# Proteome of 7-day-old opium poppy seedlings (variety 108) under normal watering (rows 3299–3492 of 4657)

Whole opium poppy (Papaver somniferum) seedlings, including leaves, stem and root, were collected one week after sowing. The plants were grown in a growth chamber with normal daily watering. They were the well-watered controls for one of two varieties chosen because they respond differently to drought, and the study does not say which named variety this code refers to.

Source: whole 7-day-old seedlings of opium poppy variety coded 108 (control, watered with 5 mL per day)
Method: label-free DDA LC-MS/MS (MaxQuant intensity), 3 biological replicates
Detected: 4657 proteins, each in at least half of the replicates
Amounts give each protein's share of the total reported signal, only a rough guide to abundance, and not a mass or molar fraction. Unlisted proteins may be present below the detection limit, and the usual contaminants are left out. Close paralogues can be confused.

rank	gene_name	accession	name	share (ppm)	seen_in
3299	C5167_040573	A0A4Y7IFE1	Chitin-binding type-1 domain-containing protein	8.8	3/3
3300	C5167_017658	A0A4Y7INE7	Protein kinase domain-containing protein	8.8	3/3
3301	C5167_022701	A0A4Y7JIQ1	Vacuolar protein-sorting-associated protein 33 homolog	8.8	3/3
3302	C5167_019492	A0A4Y7ISF0	H(+)-exporting diphosphatase	8.8	3/3
3303	C5167_010606	A0A4Y7K4N5	UDPGT domain-containing protein	8.8	3/3
3304	C5167_045807	A0A4Y7LDF6	Translation initiation factor eIF2B subunit beta	8.8	3/3
3305	C5167_010659	A0A4Y7K2B1	Plant basic secretory protein (BSP) family protein	8.8	3/3
3306	C5167_013225	A0A4Y7J3R8	PMR5N domain-containing protein	8.8	3/3
3307	C5167_047890	A0A4Y7LIR9	Component of oligomeric Golgi complex 7	8.8	3/3
3308	C5167_020164	A0A4Y7IW55	XS domain-containing protein	8.7	3/3
3309	C5167_050629	A0A4Y7KTE1	DNA repair RAD52-like protein 1, mitochondrial	8.7	3/3
3310	C5167_022579	A0A4Y7JLJ2	CULLIN_2 domain-containing protein	8.7	2/3
3311	C5167_008961	A0A4Y7JW14	PP28 domain-containing protein	8.7	3/3
3312	C5167_025881	A0A4Y7JUB9	RRM domain-containing protein	8.7	3/3
3313	C5167_006777	A0A4Y7JIA0	Amidohydro-rel domain-containing protein	8.6	3/3
3314	C5167_045255	A0A4Y7LBS4	Protein kinase domain-containing protein	8.6	3/3
3315	C5167_019588	A0A4Y7ITQ0	3-hydroxyisobutyryl-CoA hydrolase	8.6	3/3
3316	C5167_010291	A0A4Y7K2P8	ATP synthase subunit e, mitochondrial	8.6	3/3
3317	C5167_022746	A0A4Y7JLZ1	Mitochondrial import receptor subunit TOM5 homolog	8.6	3/3
3318	C5167_013196	A0A4Y7J3V9	Uncharacterized protein	8.6	3/3
3319	C5167_002943	A0A4Y7L3E9	VOC domain-containing protein	8.6	3/3
3320	C5167_043621	A0A4Y7L7X8	Uncharacterized protein	8.6	3/3
3321	C5167_019279	A0A4Y7ITN7	DEX1 C-terminal domain-containing protein	8.6	3/3
3322	C5167_034136	A0A4Y7K7I0	Eukaryotic translation initiation factor 3 subunit B	8.6	3/3
3323	C5167_049459	A0A4Y7KKV7	Beta-glucosidase	8.6	3/3
3324	C5167_045069	A0A4Y7L9X8	Uncharacterized protein	8.6	3/3
3325	C5167_032700	A0A4Y7K8C3	Nudix hydrolase domain-containing protein	8.6	3/3
3326	C5167_045739	A0A4Y7LF81	Endoplasmic reticulum vesicle transporter C-terminal domain-containing protein	8.6	3/3
3327	C5167_034647	A0A4Y7KFP3	60S ribosomal export protein NMD3	8.6	3/3
3328	C5167_048271	A0A4Y7KK95	Uncharacterized protein	8.6	3/3
3329	C5167_045868	A0A4Y7LEL5	Thioredoxin domain-containing protein	8.6	3/3
3330	C5167_043399	A0A4Y7L5K1	Cupin type-1 domain-containing protein	8.6	3/3
3331	C5167_019347	A0A4Y7IT76	1,3-beta-glucan synthase	8.5	3/3
3332	C5167_047083	A0A4Y7LH55	Ubiquitinyl hydrolase 1	8.5	3/3
3333	C5167_020829	A0A4Y7IXD1	BSD domain-containing protein	8.5	3/3
3334	C5167_008439	A0A4Y7JXN0	RIN4 pathogenic type III effector avirulence factor Avr cleavage site domain-containing protein	8.5	3/3
3335	C5167_010845	A0A4Y7K5G4	Germin-like protein	8.5	3/3
3336	C5167_005679	A0A4Y7JEA1	Protein CHAPERONE-LIKE PROTEIN OF POR1, chloroplastic	8.5	3/3
3337	C5167_033093	A0A4Y7KCU2	Uncharacterized protein	8.5	3/3
3338	C5167_010540	A0A4Y7K4M1	Peptidylprolyl isomerase	8.5	3/3
3339	C5167_018667	A0A4Y7IS33	Transcriptional regulatory protein	8.5	3/3
3340	C5167_033976	A0A4Y7KEQ0	Protein-serine/threonine phosphatase	8.4	3/3
3341	C5167_040792	A0A4Y7IK67	C2 domain-containing protein	8.4	3/3
3342	C5167_042720	A0A4Y7L676	Uncharacterized protein	8.4	3/3
3343	C5167_035381	A0A4Y7KJD1	Uncharacterized protein	8.4	3/3
3344	C5167_006979	A0A4Y7JJ29	Aspartokinase	8.4	3/3
3345	C5167_039246	A0A4Y7IFV2	SKIP_SNW domain-containing protein	8.4	3/3
3346	C5167_010838	A0A4Y7K1D3	CCG-binding protein 1	8.4	3/3
3347	C5167_036962	A0A4Y7I8I6	Uncharacterized protein	8.4	3/3
3348	C5167_039396	A0A4Y7IFB6	Foie-gras_1 domain-containing protein	8.4	3/3
3349	C5167_033935	A0A4Y7KD67	Uncharacterized protein	8.4	3/3
3350	C5167_047440	A0A4Y7LGN0	DUF7725 domain-containing protein	8.4	3/3
3351	C5167_017568	A0A4Y7INU0	K Homology domain-containing protein	8.4	3/3
3352	C5167_024099	A0A4Y7JRD5	HR-like lesion-inducer	8.4	3/3
3353	C5167_023245	A0A4Y7JP16	UBC core domain-containing protein	8.4	3/3
3354	C5167_000947	A0A4Y7KY12	Arogenate dehydratase	8.4	3/3
3355	C5167_023891	A0A4Y7JM44	Histidine--tRNA ligase	8.4	3/3
3356	C5167_031348	A0A4Y7K3Z8	Uncharacterized protein	8.4	3/3
3357	C5167_047509	A0A4Y7LIB9	Beta-ketoacyl-[acyl-carrier-protein] synthase I	8.4	3/3
3358	C5167_004767	A0A4Y7KM58	C2 domain-containing protein	8.4	3/3
3359	C5167_045654	A0A4Y7LD00	DUF2470 domain-containing protein	8.4	3/3
3360	C5167_019182	A0A4Y7IST4	Receptor-interacting protein	8.4	3/3
3361	C5167_015279	A0A4Y7J9M2	RPA_C domain-containing protein	8.4	3/3
3362	C5167_033324	A0A4Y7KCW7	RRM domain-containing protein	8.4	3/3
3363	C5167_019292	A0A4Y7IT51	Lipase_GDSL domain-containing protein	8.3	3/3
3364	C5167_004988	A0A4Y7JA36	HATPase_c domain-containing protein	8.3	3/3
3365	C5167_014793	A0A4Y7J847	Alpha-galactosidase	8.3	3/3
3366	C5167_008460	A0A4Y7JUL1	Dirigent protein	8.3	3/3
3367	C5167_001300	A0A4Y7KW93	MoCF_biosynth domain-containing protein	8.3	3/3
3368	C5167_045089	A0A4Y7LCC1	1,2-dihydroxy-3-keto-5-methylthiopentene dioxygenase	8.3	3/3
3369	C5167_008611	A0A4Y7I701	UBD domain-containing protein	8.3	3/3
3370	C5167_048641	A0A4Y7KMJ3	HATPase_c domain-containing protein	8.3	3/3
3371	C5167_003579	A0A4Y7L010	Uncharacterized protein	8.3	3/3
3372	C5167_003104	A0A4Y7L3X3	Oxysterol-binding protein	8.3	3/3
3373	C5167_024930	A0A4Y7JTS1	E3 ubiquitin-protein ligase listerin	8.3	3/3
3374	C5167_002731	A0A4Y7L283	SnoaL-like domain-containing protein	8.3	3/3
3375	C5167_031648	A0A4Y7K8T6	PITH domain-containing protein	8.3	3/3
3376	C5167_038390	A0A4Y7ICR2	starch synthase	8.3	3/3
3377	C5167_037459	A0A4Y7I6F7	Protein kinase domain-containing protein	8.3	3/3
3378	C5167_043284	A0A4Y7L910	Uncharacterized protein	8.3	3/3
3379	C5167_040788	A0A4Y7IJF9	Beta-N-acetylhexosaminidase	8.2	3/3
3380	C5167_011528	A0A4Y7K4S1	glutathione transferase	8.2	3/3
3381	C5167_045718	A0A4Y7LE13	SHSP domain-containing protein	8.2	3/3
3382	C5167_023509	A0A4Y7JNX8	Uncharacterized protein	8.2	3/3
3383	C5167_010299	A0A4Y7K2X4	Protein-methionine-S-oxide reductase	8.2	2/3
3384	C5167_040686	A0A4Y7IJ58	Uncharacterized protein	8.2	3/3
3385	C5167_047557	A0A4Y7LH08	Peptidase S9 prolyl oligopeptidase catalytic domain-containing protein	8.2	3/3
3386	C5167_024389	A0A4Y7JNI0	PKS_ER domain-containing protein	8.2	3/3
3387	C5167_016934	A0A4Y7IHZ2	P-type ATPase A domain-containing protein	8.2	3/3
3388	C5167_045611	A0A4Y7LF31	Protein RRP5 homolog	8.2	3/3
3389	C5167_009639	A0A4Y7K0V7	Ubiquitin-like domain-containing protein	8.1	3/3
3390	C5167_017007	A0A4Y7IKE5	Ubiquitin-like domain-containing protein	8.1	3/3
3391	C5167_040299	A0A4Y7IEI3	eIF-2B GDP-GTP exchange factor subunit epsilon	8.1	3/3
3392	C5167_003309	A0A4Y7L401	RING-type domain-containing protein	8.1	3/3
3393	C5167_002878	A0A4Y7L2S7	Aldo_ket_red domain-containing protein	8.1	3/3
3394	C5167_008149	A0A4Y7JXL2	Methyltransf_11 domain-containing protein	8.1	3/3
3395	C5167_017417	A0A4Y7IJE4	Peroxidase	8.1	3/3
3396	C5167_002245	A0A4Y7L083	Thioredoxin domain-containing protein	8.1	3/3
3397	C5167_006424	A0A4Y7JDA2	UBC core domain-containing protein	8.1	3/3
3398	C5167_037530	A0A4Y7IA32	MFS domain-containing protein	8.1	3/3
3399	C5167_037935	A0A4Y7IAC5	Beta-adaptin-like protein	8	3/3
3400	C5167_002281	A0A4Y7KXP6	Flavin-containing monooxygenase	8	3/3
3401	C5167_038782	A0A4Y7IEA9	Peptide-methionine (R)-S-oxide reductase	8	3/3
3402	C5167_046930	A0A4Y7LF59	Charged multivesicular body protein 5	8	3/3
3403	C5167_037955	A0A4Y7I7U1	DNA-directed RNA polymerase subunit	8	3/3
3404	C5167_050078	A0A4Y7KP17	Uncharacterized protein	8	3/3
3405	C5167_009496	A0A4Y7JXL0	Uncharacterized protein	8	3/3
3406	C5167_048895	A0A4Y7KJ95	LigB domain-containing protein	8	3/3
3407	C5167_043049	A0A4Y7L7X2	Pectinesterase	8	2/3
3408	C5167_012204	A0A4Y7J0R1	Serine/threonine-protein phosphatase	8	3/3
3409	C5167_046128	A0A4Y7LF71	Expansin	8	3/3
3410	C5167_020571	A0A4Y7IVH3	Heparanase-like protein 3	8	3/3
3411	C5167_046349	A0A4Y7LDI7	Uncharacterized protein	7.9	3/3
3412	C5167_006465	A0A4Y7JGI5	Ribosomal RNA-processing protein 40	7.9	3/3
3413	C5167_022042	A0A4Y7JJU0	Hydrolase_4 domain-containing protein	7.9	3/3
3414	C5167_036978	A0A4Y7I8S2	Uncharacterized protein	7.9	3/3
3415	C5167_045833	A0A4Y7LDI6	PI-PLC Y-box domain-containing protein	7.9	3/3
3416	C5167_022108	A0A4Y7JKP9	C2 domain-containing protein	7.9	3/3
3417	C5167_025614	A0A4Y7JV11	RRM domain-containing protein	7.9	3/3
3418	C5167_031835	A0A4Y7K6Y8	beta-aspartyl-peptidase	7.9	3/3
3419	C5167_047522	A0A4Y7LIE4	CYP719A21	7.9	3/3
3420	C5167_038169	A0A4Y7I8S1	Methyltransf_21 domain-containing protein	7.9	3/3
3421	C5167_045823	A0A4Y7LDH6	Cellulose synthase	7.9	3/3
3422	C5167_017584	A0A4Y7INV0	DNA (cytosine-5)-methyltransferase	7.9	3/3
3423	C5167_037207	A0A4Y7I9T6	Deoxyhypusine hydroxylase	7.9	3/3
3424	C5167_010694	A0A4Y7K266	AB hydrolase-1 domain-containing protein	7.9	3/3
3425	C5167_048704	A0A4Y7KLF7	FK506-binding protein	7.8	3/3
3426	C5167_037677	A0A4Y7IA93	CRM domain-containing protein	7.8	3/3
3427	C5167_034608	A0A4Y7KGH0	RING-type E3 ubiquitin transferase	7.8	3/3
3428	C5167_036632	A0A4Y7I495	2Fe-2S ferredoxin-type domain-containing protein	7.8	3/3
3429	C5167_012503	A0A4Y7IZN1	WD_REPEATS_REGION domain-containing protein	7.8	3/3
3430	C5167_034002	A0A4Y7KDA1	DUF7906 domain-containing protein	7.8	3/3
3431	C5167_034600	A0A4Y7KHP3	Dolichyl-diphosphooligosaccharide--protein glycotransferase	7.8	3/3
3432	C5167_008141	A0A4Y7JWL2	Uncharacterized protein	7.8	3/3
3433	C5167_001096	A0A4Y7KVS2	Phenylalanine ammonia-lyase	7.8	3/3
3434	C5167_049168	A0A4Y7KLG3	Peptidase A1 domain-containing protein	7.8	3/3
3435	C5167_040380	A0A4Y7IJ31	Dipeptidylpeptidase IV N-terminal domain-containing protein	7.8	3/3
3436	C5167_002525	A0A4Y7KZW2	Vps5 domain-containing protein	7.8	3/3
3437	C5167_033744	A0A4Y7KCM7	Magnesium transporter	7.8	3/3
3438	C5167_047534	A0A4Y7LJG4	O-methyltransferase domain-containing protein	7.8	3/3
3439	C5167_036854	A0A4Y7I934	RRM domain-containing protein	7.8	3/3
3440	C5167_008114	A0A4Y7JTL2	Enoyl reductase (ER) domain-containing protein	7.8	3/3
3441	C5167_046020	A0A4Y7LGF2	Endo/exonuclease/phosphatase domain-containing protein	7.8	3/3
3442	C5167_002124	A0A4Y7KX58	Structural maintenance of chromosomes protein	7.8	3/3
3443	C5167_003624	A0A4Y7L4Y9	Mitochondrial succinate-fumarate transporter 1	7.8	3/3
3444	C5167_047966	A0A4Y7KGK0	HATPase_c domain-containing protein	7.8	3/3
3445	C5167_034081	A0A4Y7KDK2	Histone deacetylase	7.8	3/3
3446	C5167_033166	A0A4Y7KAT9	Ribosome-recycling factor, chloroplastic	7.8	3/3
3447	C5167_022278	A0A4Y7JHB9	TROVE domain-containing protein	7.8	3/3
3448	C5167_012561	A0A4Y7IXU3	Reticulon-like protein	7.7	3/3
3449	C5167_049952	A0A4Y7KM93	Ubiquitin carboxyl-terminal hydrolase	7.7	3/3
3450	C5167_011459	A0A4Y7K707	GST C-terminal domain-containing protein	7.7	3/3
3451	C5167_035556	A0A4Y7KKH9	Tyrosine decarboxylase	7.7	3/3
3452	C5167_050725	A0A4Y7KQV9	Mevalonate kinase	7.7	3/3
3453	C5167_022715	A0A4Y7JK89	Ribosome biogenesis protein WDR12 homolog	7.7	3/3
3454	C5167_002733	A0A4Y7L0K6	LEA_2 domain-containing protein	7.7	3/3
3455	C5167_049180	A0A4Y7KP27	Ubiquitin receptor RAD23	7.7	3/3
3456	C5167_011390	A0A4Y7K450	Glutathione S-transferase	7.7	3/3
3457	C5167_032545	A0A4Y7K978	Translocase of chloroplast	7.7	3/3
3458	C5167_046089	A0A4Y7LEC3	HTH La-type RNA-binding domain-containing protein	7.6	3/3
3459	C5167_031458	A0A4Y7K4C0	Acetyltransferase component of pyruvate dehydrogenase complex	7.6	3/3
3460	C5167_001334	A0A4Y7KWD4	Uncharacterized protein	7.6	3/3
3461	C5167_044891	A0A4Y7LBS9	Uncharacterized protein	7.6	3/3
3462	C5167_024482	A0A4Y7JPS8	J domain-containing protein	7.6	3/3
3463	C5167_010666	A0A4Y7K3R4	Glyco_hyd_65N_2 domain-containing protein	7.6	3/3
3464	C5167_044889	A0A4Y7LCU0	TPR_REGION domain-containing protein	7.6	3/3
3465	C5167_042271	A0A4Y7L421	Pyr_redox_2 domain-containing protein	7.6	3/3
3466	C5167_047325	A0A4Y7LK41	Uncharacterized protein	7.6	3/3
3467	C5167_037896	A0A4Y7IA87	4a-hydroxytetrahydrobiopterin dehydratase	7.6	3/3
3468	C5167_048841	A0A4Y7KN45	Pectinesterase	7.6	3/3
3469	C5167_002846	A0A4Y7L0U7	AB hydrolase-1 domain-containing protein	7.6	3/3
3470	C5167_000623	A0A4Y7KV00	Chalcone-flavonone isomerase family protein	7.6	3/3
3471	C5167_038178	A0A4Y7IBM2	Glucan endo-1,3-beta-D-glucosidase	7.6	3/3
3472	C5167_014834	A0A4Y7J4A5	GOST seven transmembrane domain-containing protein	7.6	3/3
3473	C5167_035558	A0A4Y7KK96	Carbohydrate kinase PfkB domain-containing protein	7.6	3/3
3474	C5167_013828	A0A4Y7J5H2	TIP41-like protein	7.5	3/3
3475	C5167_018982	A0A4Y7IS66	FCP1 homology domain-containing protein	7.5	3/3
3476	C5167_000472	A0A4Y7LGC9	Ubiquitin-like domain-containing protein	7.5	3/3
3477	C5167_013497	A0A4Y7J0G5	Epimerase domain-containing protein	7.5	3/3
3478	C5167_020382	A0A4Y7IUZ4	Sm protein F	7.5	3/3
3479	C5167_014318	A0A4Y7J690	Sec-independent protein translocase protein TATC, chloroplastic	7.5	3/3
3480	C5167_012812	A0A4Y7J1N3	Uncharacterized protein	7.5	2/3
3481	C5167_003650	A0A4Y7L1M5	AMP deaminase	7.5	3/3
3482	C5167_019411	A0A4Y7IQ22	AB hydrolase-1 domain-containing protein	7.5	3/3
3483	C5167_006217	A0A4Y7JDN9	ABC transmembrane type-1 domain-containing protein	7.5	3/3
3484	C5167_034604	A0A4Y7KDE9	Carboxypeptidase	7.5	3/3
3485	C5167_009245	A0A4Y7K0R2	Phytocyanin domain-containing protein	7.5	3/3
3486	C5167_006903	A0A4Y7JIV2	Glycosyl hydrolase family 38 C-terminal domain-containing protein	7.5	3/3
3487	C5167_046726	A0A4Y7LHE2	FAS1 domain-containing protein	7.4	3/3
3488	C5167_041116	A0A4Y7IKZ8	Uncharacterized protein	7.4	3/3
3489	C5167_008987	A0A4Y7K011	GB1/RHD3-type G domain-containing protein	7.4	3/3
3490	C5167_017202	A0A4Y7IKZ3	Protein kinase domain-containing protein	7.4	3/3
3491	C5167_000343	A0A4Y7KVP6	aspartyl aminopeptidase	7.4	3/3
3492	C5167_019112	A0A4Y7ISB9	Uncharacterized protein	7.4	2/3